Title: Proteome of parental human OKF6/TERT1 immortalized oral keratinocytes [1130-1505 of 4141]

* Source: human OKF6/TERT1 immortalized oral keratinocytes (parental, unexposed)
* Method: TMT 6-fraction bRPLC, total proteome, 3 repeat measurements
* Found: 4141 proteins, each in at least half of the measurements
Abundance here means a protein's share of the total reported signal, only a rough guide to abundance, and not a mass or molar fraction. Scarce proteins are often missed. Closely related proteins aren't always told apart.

1130. LAMC1 Laminin subunit gamma-1  0.022%
1131. RBM39 RNA-binding protein 39  0.022%
1132. LAMP1 Lysosome-associated membrane glycoprotein 1  0.022%
1133. DCTN3 Dynactin subunit 3  0.022%
1134. CDC5L Cell division cycle 5-like protein  0.022%
1135. GNS N-acetylglucosamine-6-sulfatase  0.022%
1136. LSM7 U6 snRNA-associated Sm-like protein LSm7  0.022%
1137. PSME3 Proteasome activator complex subunit 3  0.022%
1138. SRSF11 serine/arginine-rich splicing factor 11 isoform X1  0.022%
1139. GBF1 Golgi-specific brefeldin A-resistance guanine nucleotide exchange factor 1 isoform X1  0.022%
1140. EBNA1BP2 Probable rRNA-processing protein EBP2  0.022%
1141. PPM1G Protein phosphatase 1G  0.021%
1142. AP3D1 AP-3 complex subunit delta-1  0.021%
1143. LUC7L2 Putative RNA-binding protein Luc7-like 2  0.021%
1144. RRP12 RRP12-like protein  0.021%
1145. HLA-A HLA class I histocompatibility antigen, A alpha chain  0.021%
1146. FERMT1 Fermitin family homolog 1  0.021%
1147. CUL2 cullin-2 isoform X1  0.021%
1148. PARP4 poly  0.021%
1149. MGST3 Glutathione S-transferase 3, mitochondrial  0.021%
1150. STK10 Serine/threonine-protein kinase 10  0.021%
1151. CBX3 Chromobox protein homolog 3  0.021%
1152. SNU13 NHP2-like protein 1  0.021%
1153. SARNP SAP domain-containing ribonucleoprotein  0.021%
1154. ZNF185 zinc finger protein 185 isoform X7  0.021%
1155. NUCKS1 Nuclear ubiquitous casein and cyclin-dependent kinase substrate 1  0.021%
1156. CSNK2A1 Casein kinase II subunit alpha  0.021%
1157. NUP214 nuclear pore complex protein Nup214 isoform X2  0.021%
1158. MTOR Serine/threonine-protein kinase mTOR  0.021%
1159. PRKACA cAMP-dependent protein kinase catalytic subunit alpha  0.021%
1160. DIS3 Exosome complex exonuclease RRP44  0.021%
1161. DNAJA2 DnaJ homolog subfamily A member 2  0.021%
1162. AK4 Adenylate kinase 4, mitochondrial  0.021%
1163. LOC102724023 ES1 protein homolog, mitochondrial isoform X2  0.021%
1164. PMM2 Phosphomannomutase 2  0.021%
1165. XPO7 exportin-7 isoform X1  0.021%
1166. NAPA Alpha-soluble NSF attachment protein  0.021%
1167. EPS8L2 Epidermal growth factor receptor kinase substrate 8-like protein 2  0.021%
1168. RHEB GTP-binding protein Rheb  0.021%
1169. DYNC1LI1 Cytoplasmic dynein 1 light intermediate chain 1  0.021%
1170. PRKAG1 5'-AMP-activated protein kinase subunit gamma-1 isoform X1  0.021%
1171. MRTO4 mRNA turnover protein 4 homolog  0.021%
1172. CYP51A1 Lanosterol 14-alpha demethylase  0.021%
1173. TWF2 Twinfilin-2  0.021%
1174. DPP9 dipeptidyl peptidase 9 isoform X1  0.021%
1175. ADRM1 proteasomal ubiquitin receptor ADRM1 isoform X1  0.021%
1176. GFM1 Elongation factor G, mitochondrial  0.021%
1177. MMUT Methylmalonyl-CoA mutase, mitochondrial  0.021%
1178. GOLGB1 Golgin subfamily B member 1  0.021%
1179. KPNA2 Importin subunit alpha-1  0.02%
1180. ATP1B1 Sodium/potassium-transporting ATPase subunit beta-1  0.02%
1181. DGKA diacylglycerol kinase alpha isoform X1  0.02%
1182. COX5B Cytochrome c oxidase subunit 5B, mitochondrial  0.02%
1183. SSR3 Translocon-associated protein subunit gamma  0.02%
1184. SCARB1 Scavenger receptor class B member 1  0.02%
1185. SH3GLB1 Endophilin-B1  0.02%
1186. TMX1 Thioredoxin-related transmembrane protein 1  0.02%
1187. EIF4E Eukaryotic translation initiation factor 4E  0.02%
1188. NUP50 Nuclear pore complex protein Nup50  0.02%
1189. SPART Spartin  0.02%
1190. RDH11 Retinol dehydrogenase 11  0.02%
1191. MRPL44 Large ribosomal subunit protein mL44  0.02%
1192. NUP205 Nuclear pore complex protein Nup205  0.02%
1193. IDH3B isocitrate dehydrogenase  0.02%
1194. GBA1 Lysosomal acid glucosylceramidase  0.02%
1195. SARG Specifically androgen-regulated gene protein  0.02%
1196. NCLN BOS complex subunit NCLN  0.02%
1197. HDGFL2 Hepatoma-derived growth factor-related protein 2  0.02%
1198. CRYZ Quinone oxidoreductase  0.02%
1199. ERLIN1 erlin-1 isoform X1  0.02%
1200. DHCR7 7-dehydrocholesterol reductase  0.02%
1201. INF2 inverted formin-2 isoform X1  0.02%
1202. IST1 IST1 homolog  0.02%
1203. MAP7D1 MAP7 domain-containing protein 1  0.02%
1204. ASL Argininosuccinate lyase  0.02%
1205. STOM Stomatin  0.02%
1206. FKBP9 Peptidyl-prolyl cis-trans isomerase FKBP9  0.02%
1207. DKC1 H/ACA ribonucleoprotein complex subunit DKC1  0.02%
1208. ARPC5L Actin-related protein 2/3 complex subunit 5-like protein  0.02%
1209. CDH1 Cadherin-1  0.02%
1210. NUP155 Nuclear pore complex protein Nup155  0.02%
1211. PRKAA1 5'-AMP-activated protein kinase catalytic subunit alpha-1  0.02%
1212. IMUP Immortalization up-regulated protein  0.02%
1213. LYPLA1 Acyl-protein thioesterase 1  0.02%
1214. BPNT2 Golgi-resident adenosine 3',5'-bisphosphate 3'-phosphatase  0.02%
1215. PDS5A Sister chromatid cohesion protein PDS5 homolog A  0.02%
1216. CCDC47 PAT complex subunit CCDC47  0.02%
1217. PLXNB2 plexin-B2 isoform X1  0.02%
1218. PTMA prothymosin alpha isoform X1  0.02%
1219. SART3 squamous cell carcinoma antigen recognized by T-cells 3 isoform X1  0.02%
1220. ABCF1 ATP-binding cassette sub-family F member 1  0.02%
1221. PDXK Pyridoxal kinase  0.02%
1222. SEC24D Protein transport protein Sec24D  0.02%
1223. JPT2 Jupiter microtubule associated homolog 2  0.019%
1224. ME2 NAD-dependent malic enzyme, mitochondrial  0.019%
1225. PAIP1 Polyadenylate-binding protein-interacting protein 1  0.019%
1226. OCIAD1 OCIA domain-containing protein 1 isoform 4  0.019%
1227. PUM3 Pumilio homolog 3  0.019%
1228. DST Dystonin  0.019%
1229. WDR3 WD repeat-containing protein 3  0.019%
1230. SSR4 Translocon-associated protein subunit delta  0.019%
1231. SNX3 Sorting nexin-3  0.019%
1232. AIFM1 Apoptosis-inducing factor 1, mitochondrial  0.019%
1233. CPT2 Carnitine O-palmitoyltransferase 2, mitochondrial  0.019%
1234. AHCYL1 S-adenosylhomocysteine hydrolase-like protein 1  0.019%
1235. FAHD2A fumarylacetoacetate hydrolase domain-containing protein 2A isoform X1  0.019%
1236. UFM1 Ubiquitin-fold modifier 1  0.019%
1237. MYO1D Unconventional myosin-Id  0.019%
1238. NAA50 N-alpha-acetyltransferase 50 isoform 2  0.019%
1239. DNAJC11 DnaJ homolog subfamily C member 11  0.019%
1240. DBN1 Drebrin  0.019%
1241. DTYMK thymidylate kinase isoform 6  0.019%
1242. U2SURP U2 snRNP-associated SURP motif-containing protein  0.019%
1243. IGF2R Cation-independent mannose-6-phosphate receptor  0.019%
1244. EIF3J Eukaryotic translation initiation factor 3 subunit J  0.019%
1245. RBBP4 Histone-binding protein RBBP4  0.019%
1246. DAP3 Small ribosomal subunit protein mS29  0.019%
1247. TAPBP Tapasin  0.019%
1248. PPFIBP1 liprin-beta-1 isoform X1  0.019%
1249. F11R Junctional adhesion molecule A  0.019%
1250. ACBD3 Golgi resident protein GCP60  0.019%
1251. KRT9 Keratin, type I cytoskeletal 9  0.019%
1252. CAPZA1 F-actin-capping protein subunit alpha-1 isoform X1  0.019%
1253. PTMS Parathymosin  0.019%
1254. CHMP5 Charged multivesicular body protein 5  0.019%
1255. WDR82 WD repeat-containing protein 82  0.019%
1256. TMX3 Protein disulfide-isomerase TMX3  0.019%
1257. SCPEP1 Retinoid-inducible serine carboxypeptidase  0.019%
1258. CARM1 Histone-arginine methyltransferase CARM1  0.019%
1259. ERGIC1 endoplasmic reticulum-Golgi intermediate compartment protein 1 isoform X1  0.019%
1260. UBE2M NEDD8-conjugating enzyme Ubc12  0.019%
1261. SRPRB Signal recognition particle receptor subunit beta  0.019%
1262. MRPL1 Large ribosomal subunit protein uL1m  0.019%
1263. SH3BGRL Adapter SH3BGRL  0.019%
1264. ACADM medium-chain specific acyl-CoA dehydrogenase, mitochondrial isoform d precursor  0.019%
1265. LNPEP Leucyl-cystinyl aminopeptidase  0.019%
1266. CD59 CD59 glycoprotein  0.019%
1267. NDUFS2 NADH dehydrogenase [ubiquinone] iron-sulfur protein 2, mitochondrial  0.019%
1268. DNAJC9 DnaJ homolog subfamily C member 9  0.019%
1269. DNAJC13 dnaJ homolog subfamily C member 13 isoform X1  0.018%
1270. MRPS34 28S ribosomal protein S34, mitochondrial isoform X1  0.018%
1271. SLC1A5 Neutral amino acid transporter B(0)  0.018%
1272. IGF2BP3 insulin-like growth factor 2 mRNA-binding protein 3 isoform X1  0.018%
1273. ETHE1 Persulfide dioxygenase ETHE1, mitochondrial  0.018%
1274. RACGAP1 Rac GTPase-activating protein 1  0.018%
1275. EIF4A2 Eukaryotic initiation factor 4A-II  0.018%
1276. TOMM40 Mitochondrial import receptor subunit TOM40 homolog  0.018%
1277. AP3S1 AP-3 complex subunit sigma-1  0.018%
1278. NPC1 Niemann-Pick C1 protein isoform X1  0.018%
1279. RAE1 mRNA export factor RAE1  0.018%
1280. CD9 CD9 antigen  0.018%
1281. VPS4B Vacuolar protein sorting-associated protein 4B  0.018%
1282. TP63 Tumor protein 63  0.018%
1283. PRPF31 U4/U6 small nuclear ribonucleoprotein Prp31  0.018%
1284. CPNE1 Copine-1  0.018%
1285. ALCAM CD166 antigen  0.018%
1286. HMGB3 High mobility group protein B3  0.018%
1287. UFL1 E3 UFM1-protein ligase 1  0.018%
1288. GSTK1 Glutathione S-transferase kappa 1  0.018%
1289. DSG3 Desmoglein-3  0.018%
1290. ME1 NADP-dependent malic enzyme  0.018%
1291. S100A8 Protein S100-A8  0.018%
1292. POLR2B DNA-directed RNA polymerase II subunit RPB2  0.018%
1293. CALU Calumenin  0.018%
1294. TOMM34 Mitochondrial import receptor subunit TOM34  0.018%
1295. MRPS5 Small ribosomal subunit protein uS5m  0.018%
1296. SAMM50 Sorting and assembly machinery component 50 homolog  0.018%
1297. DDX23 Probable ATP-dependent RNA helicase DDX23  0.018%
1298. SUMO2 Small ubiquitin-related modifier 2  0.018%
1299. RRM2 Ribonucleoside-diphosphate reductase subunit M2  0.018%
1300. RETSAT All-trans-retinol 13,14-reductase  0.018%
1301. CUL4B cullin-4B isoform X1  0.018%
1302. SEC22B Vesicle-trafficking protein SEC22b  0.018%
1303. UBE2L6 Ubiquitin/ISG15-conjugating enzyme E2 L6  0.018%
1304. SNRPA U1 small nuclear ribonucleoprotein A  0.018%
1305. STAU1 double-stranded RNA-binding protein Staufen homolog 1 isoform X1  0.018%
1306. SEC23IP SEC23-interacting protein  0.018%
1307. RIC8A synembryn-A isoform X1  0.018%
1308. FKBP15 FK506-binding protein 15  0.018%
1309. ALDH2 Aldehyde dehydrogenase, mitochondrial  0.018%
1310. SLTM SAFB-like transcription modulator isoform X1  0.017%
1311. PHGDH D-3-phosphoglycerate dehydrogenase isoform X1  0.017%
1312. SSR1 Translocon-associated protein subunit alpha  0.017%
1313. STAM Signal transducing adapter molecule 1  0.017%
1314. NAXE NAD(P)H-hydrate epimerase  0.017%
1315. NDUFV2 NADH dehydrogenase [ubiquinone] flavoprotein 2, mitochondrial  0.017%
1316. NPLOC4 Nuclear protein localization protein 4 homolog  0.017%
1317. RBM17 Splicing factor 45  0.017%
1318. AGK Acylglycerol kinase, mitochondrial  0.017%
1319. MAT2B Methionine adenosyltransferase 2 subunit beta  0.017%
1320. CDK1 Cyclin-dependent kinase 1  0.017%
1321. PCYT1A Choline-phosphate cytidylyltransferase A  0.017%
1322. EIF2B1 Translation initiation factor eIF2B subunit alpha  0.017%
1323. FKBP2 Peptidyl-prolyl cis-trans isomerase FKBP2  0.017%
1324. STK39 STE20/SPS1-related proline-alanine-rich protein kinase  0.017%
1325. UBE2K Ubiquitin-conjugating enzyme E2 K  0.017%
1326. IKBKAP elongator complex protein 1 isoform X1  0.017%
1327. CAT Catalase  0.017%
1328. PPP1R18 Phostensin  0.017%
1329. DYNC1LI2 Cytoplasmic dynein 1 light intermediate chain 2  0.017%
1330. SUB1 Activated RNA polymerase II transcriptional coactivator p15  0.017%
1331. CD47 Leukocyte surface antigen CD47  0.017%
1332. EMD Emerin  0.017%
1333. FAM83H Protein FAM83H  0.017%
1334. KRR1 KRR1 small subunit processome component homolog  0.017%
1335. SRP68 Signal recognition particle subunit SRP68  0.017%
1336. DNAJB11 DnaJ homolog subfamily B member 11  0.017%
1337. PBK Lymphokine-activated killer T-cell-originated protein kinase  0.017%
1338. DDX39A ATP-dependent RNA helicase DDX39A  0.017%
1339. SNX9 Sorting nexin-9  0.017%
1340. DDT D-dopachrome decarboxylase  0.017%
1341. PKP2 Plakophilin-2  0.017%
1342. MAGED2 Melanoma-associated antigen D2  0.016%
1343. DENR Density-regulated protein  0.016%
1344. MRPS22 Small ribosomal subunit protein mS22  0.016%
1345. EML4 Echinoderm microtubule-associated protein-like 4  0.016%
1346. SKP1 S-phase kinase-associated protein 1  0.016%
1347. PTGFRN prostaglandin F2 receptor negative regulator isoform X1  0.016%
1348. EWSR1 RNA-binding protein EWS isoform X1  0.016%
1349. ACTR1A Alpha-centractin  0.016%
1350. RPL26 Large ribosomal subunit protein uL24  0.016%
1351. TICAM2 TIR domain-containing adapter molecule 2  0.016%
1352. PCNP PEST proteolytic signal-containing nuclear protein  0.016%
1353. SGTA Small glutamine-rich tetratricopeptide repeat-containing protein alpha  0.016%
1354. POR NADPH--cytochrome P450 reductase  0.016%
1355. PPP4R1 serine/threonine-protein phosphatase 4 regulatory subunit 1 isoform X1  0.016%
1356. TRAPPC3 Trafficking protein particle complex subunit 3  0.016%
1357. THUMPD1 THUMP domain-containing protein 1  0.016%
1358. PRRC2C protein PRRC2C isoform X1  0.016%
1359. NAV1 Neuron navigator 1  0.016%
1360. CMAS N-acylneuraminate cytidylyltransferase  0.016%
1361. EHD2 EH domain-containing protein 2  0.016%
1362. TPM2 Tropomyosin beta chain  0.016%
1363. NCBP1 Nuclear cap-binding protein subunit 1  0.016%
1364. NCEH1 Neutral cholesterol ester hydrolase 1  0.016%
1365. CNOT1 CCR4-NOT transcription complex subunit 1  0.016%
1366. SRSF10 Serine/arginine-rich splicing factor 10  0.016%
1367. ARL3 ADP-ribosylation factor-like protein 3  0.016%
1368. BLMH Bleomycin hydrolase  0.016%
1369. IDH2 Isocitrate dehydrogenase [NADP], mitochondrial  0.016%
1370. SYPL1 Synaptophysin-like protein 1  0.016%
1371. SGPL1 Sphingosine-1-phosphate lyase 1  0.016%
1372. HEXA Beta-hexosaminidase subunit alpha  0.016%
1373. PCK2 Phosphoenolpyruvate carboxykinase [GTP], mitochondrial  0.016%
1374. GDA guanine deaminase isoform X1  0.016%
1375. RSU1 Ras suppressor protein 1  0.016%
1376. COPS3 COP9 signalosome complex subunit 3  0.016%
1377. USP10 Ubiquitin carboxyl-terminal hydrolase 10  0.016%
1378. PSMB6 Proteasome subunit beta type-6  0.016%
1379. LRBA lipopolysaccharide-responsive and beige-like anchor protein isoform X3  0.016%
1380. NDUFS3 NADH dehydrogenase [ubiquinone] iron-sulfur protein 3, mitochondrial  0.016%
1381. TCEA1 Transcription elongation factor A protein 1  0.016%
1382. CMPK1 UMP-CMP kinase  0.016%
1383. MOB1A MOB kinase activator 1A  0.016%
1384. IDE insulin-degrading enzyme isoform 3  0.016%
1385. SH3BP1 SH3 domain-binding protein 1  0.016%
1386. HNRNPH1 heterogeneous nuclear ribonucleoprotein H isoform X1  0.016%
1387. SCARB2 Lysosome membrane protein 2  0.016%
1388. RICTOR Rapamycin-insensitive companion of mTOR  0.016%
1389. GNG12 Guanine nucleotide-binding protein G(I)/G(S)/G(O) subunit gamma-12  0.016%
1390. GIPC1 PDZ domain-containing protein GIPC1  0.016%
1391. MMP14 Matrix metalloproteinase-14  0.016%
1392. SF3A3 Splicing factor 3A subunit 3  0.016%
1393. MVK mevalonate kinase isoform X1  0.016%
1394. KIF2A Kinesin-like protein KIF2A  0.016%
1395. BLVRB Flavin reductase (NADPH)  0.016%
1396. MSH2 DNA mismatch repair protein Msh2  0.016%
1397. GOPC Golgi-associated PDZ and coiled-coil motif-containing protein  0.016%
1398. RBM28 RNA-binding protein 28 isoform X1  0.016%
1399. RAD23A UV excision repair protein RAD23 homolog A  0.016%
1400. PDCD4 Programmed cell death protein 4  0.016%
1401. ARFGAP2 ADP-ribosylation factor GTPase-activating protein 2 isoform X1  0.016%
1402. PAPSS1 Bifunctional 3'-phosphoadenosine 5'-phosphosulfate synthase 1  0.016%
1403. YBX1 Y-box-binding protein 1  0.016%
1404. UBE2H Ubiquitin-conjugating enzyme E2 H  0.016%
1405. PGK2 Phosphoglycerate kinase 2  0.016%
1406. PTGR1 Prostaglandin reductase 1  0.016%
1407. LARS2 Leucine--tRNA ligase, mitochondrial  0.016%
1408. SNRPD3 Small nuclear ribonucleoprotein Sm D3  0.016%
1409. NMI N-myc-interactor  0.016%
1410. ECH1 Delta(3,5)-Delta(2,4)-dienoyl-CoA isomerase, mitochondrial  0.016%
1411. TIGAR Fructose-2,6-bisphosphatase TIGAR  0.016%
1412. ACTL6A Actin-like protein 6A  0.016%
1413. VRK1 serine/threonine-protein kinase VRK1 isoform X1  0.015%
1414. UCHL5 ubiquitin carboxyl-terminal hydrolase isozyme L5 isoform X1  0.015%
1415. GTF2F2 General transcription factor IIF subunit 2  0.015%
1416. PCYOX1 Prenylcysteine oxidase 1  0.015%
1417. NAPG gamma-soluble NSF attachment protein isoform X1  0.015%
1418. UGDH UDP-glucose 6-dehydrogenase isoform X1  0.015%
1419. RBM26 RNA-binding protein 26 isoform X1  0.015%
1420. GNPDA1 glucosamine-6-phosphate isomerase 1 isoform X1  0.015%
1421. CBX5 Chromobox protein homolog 5  0.015%
1422. AKR7A2 Aflatoxin B1 aldehyde reductase member 2  0.015%
1423. ARFGAP1 ADP-ribosylation factor GTPase-activating protein 1 isoform X1  0.015%
1424. UBLCP1 Ubiquitin-like domain-containing CTD phosphatase 1  0.015%
1425. GNAS protein GNAS isoform X1  0.015%
1426. PTPA Serine/threonine-protein phosphatase 2A activator  0.015%
1427. NUDCD3 NudC domain-containing protein 3  0.015%
1428. PAWR PRKC apoptosis WT1 regulator protein  0.015%
1429. C19orf53 Leydig cell tumor 10 kDa protein homolog  0.015%
1430. FTSJ3 pre-rRNA 2'-O-ribose RNA methyltransferase FTSJ3  0.015%
1431. MRPL11 Large ribosomal subunit protein uL11m  0.015%
1432. CD151 CD151 antigen  0.015%
1433. CORO2A Coronin-2A  0.015%
1434. DDX50 ATP-dependent RNA helicase DDX50  0.015%
1435. DNAJC7 DnaJ homolog subfamily C member 7  0.015%
1436. SNX5 Sorting nexin-5  0.015%
1437. RBBP7 Histone-binding protein RBBP7  0.015%
1438. STXBP1 Syntaxin-binding protein 1  0.015%
1439. IDH3A Isocitrate dehydrogenase [NAD] subunit alpha, mitochondrial  0.015%
1440. PABPN1 Polyadenylate-binding protein 2  0.015%
1441. SART1 U4/U6.U5 tri-snRNP-associated protein 1  0.015%
1442. NUP107 Nuclear pore complex protein Nup107  0.015%
1443. OXSR1 serine/threonine-protein kinase OSR1 isoform X1  0.015%
1444. SH3GLB2 endophilin-B2 isoform X4  0.015%
1445. PRKAR2A cAMP-dependent protein kinase type II-alpha regulatory subunit  0.015%
1446. MRPL12 Large ribosomal subunit protein bL12m  0.015%
1447. UNC45A Protein unc-45 homolog A  0.015%
1448. MLEC Malectin  0.015%
1449. TSNAX Translin-associated protein X  0.015%
1450. NOL6 Nucleolar protein 6  0.015%
1451. PTCD3 Small ribosomal subunit protein mS39  0.015%
1452. OTUB1 Ubiquitin thioesterase OTUB1  0.015%
1453. LSM4 U6 snRNA-associated Sm-like protein LSm4  0.015%
1454. HMGA2 high mobility group protein HMGI-C isoform c  0.015%
1455. SACM1L Phosphatidylinositol-3-phosphatase SAC1  0.015%
1456. PMPCB Mitochondrial-processing peptidase subunit beta  0.015%
1457. AP2A2 AP-2 complex subunit alpha-2  0.015%
1458. COX7C Cytochrome c oxidase subunit 7C, mitochondrial  0.015%
1459. NDUFV1 NADH dehydrogenase [ubiquinone] flavoprotein 1, mitochondrial  0.015%
1460. FAM129A protein Niban isoform X1  0.015%
1461. SMU1 WD40 repeat-containing protein SMU1  0.015%
1462. GNAI2 Guanine nucleotide-binding protein G(i) subunit alpha-2  0.015%
1463. CPSF7 Cleavage and polyadenylation specificity factor subunit 7  0.015%
1464. NLN Neurolysin, mitochondrial  0.015%
1465. VPS4A Vacuolar protein sorting-associated protein 4A  0.015%
1466. MRPL37 39S ribosomal protein L37, mitochondrial isoform X1  0.015%
1467. UQCRQ Cytochrome b-c1 complex subunit 8  0.015%
1468. MRE11 Double-strand break repair protein MRE11  0.015%
1469. PGRMC1 Membrane-associated progesterone receptor component 1  0.015%
1470. SCFD1 Sec1 family domain-containing protein 1  0.015%
1471. RRP1B Ribosomal RNA processing protein 1 homolog B  0.015%
1472. GRHPR Glyoxylate reductase/hydroxypyruvate reductase  0.015%
1473. MVD diphosphomevalonate decarboxylase isoform X1  0.015%
1474. NUDCD1 NudC domain-containing protein 1  0.015%
1475. PBDC1 Protein PBDC1  0.015%
1476. ENAH protein enabled homolog isoform X1  0.015%
1477. CYC1 cytochrome c1, heme protein, mitochondrial isoform X1  0.015%
1478. ADNP activity-dependent neuroprotector homeobox protein isoform X1  0.014%
1479. GORASP2 Golgi reassembly-stacking protein 2  0.014%
1480. RHOC Rho-related GTP-binding protein RhoC  0.014%
1481. ARF4 ADP-ribosylation factor 4  0.014%
1482. RCC1 Regulator of chromosome condensation  0.014%
1483. RPF2 Ribosome production factor 2 homolog  0.014%
1484. DDX27 probable ATP-dependent RNA helicase DDX27 isoform X1  0.014%
1485. CTNNBL1 Beta-catenin-like protein 1  0.014%
1486. PPP6C Serine/threonine-protein phosphatase 6 catalytic subunit  0.014%
1487. KIFBP KIF-binding protein  0.014%
1488. MAP1S microtubule-associated protein 1S isoform X1  0.014%
1489. PTGES2 Prostaglandin E synthase 2  0.014%
1490. GTPBP1 GTP-binding protein 1 isoform X1  0.014%
1491. NUP160 Nuclear pore complex protein Nup160  0.014%
1492. G3BP2 Ras GTPase-activating protein-binding protein 2  0.014%
1493. RPA2 Replication protein A 32 kDa subunit  0.014%
1494. RABGAP1 Rab GTPase-activating protein 1  0.014%
1495. MAPK14 mitogen-activated protein kinase 14 isoform X1  0.014%
1496. TUBB3 Tubulin beta-3 chain  0.014%
1497. DDX24 ATP-dependent RNA helicase DDX24  0.014%
1498. ATAD1 Outer mitochondrial transmembrane helix translocase  0.014%
1499. RBM4 RNA-binding protein 4  0.014%
1500. NAPRT nicotinate phosphoribosyltransferase isoform X1  0.014%
1501. CNP 2',3'-cyclic-nucleotide 3'-phosphodiesterase  0.014%
1502. UAP1 UDP-N-acetylhexosamine pyrophosphorylase  0.014%
1503. TPP1 Tripeptidyl-peptidase 1  0.014%
1504. CYRIB CYFIP-related Rac1 interactor B  0.014%
1505. NRDC Nardilysin  0.014%